## Metabolites identified in mouse liver by reversed-phase LC-MS/MS

Liver was collected from adult male C57BL/6N mice in a study following carbon-13-labelled dietary lysine through organs, with unlabelled animals as controls. After perfusion with cold saline, tissue was extracted with acetonitrile, methanol and water and run on reversed-phase chromatography in positive ion mode. Compounds were identified by comparing fragment spectra with reference libraries, which captures only a small subset of the liver metabolome.

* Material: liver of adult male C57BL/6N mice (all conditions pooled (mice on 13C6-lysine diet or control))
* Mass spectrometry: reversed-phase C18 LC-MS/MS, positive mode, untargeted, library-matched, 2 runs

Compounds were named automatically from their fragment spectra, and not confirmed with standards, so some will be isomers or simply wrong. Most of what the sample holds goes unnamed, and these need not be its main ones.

Metabolite	Runs seen in
Choline	2/2
Glutamine	2/2
Histidine	2/2
Nicotinamide	2/2
Phenylalanine	2/2
CAR 2:0	1/2
Hypoxanthine	1/2
Tryptophan	1/2

Matched compounds are mainly free amino acids (glutamine, histidine, phenylalanine, tryptophan) together with choline, nicotinamide, hypoxanthine and acetylcarnitine, all routinely abundant in liver extracts.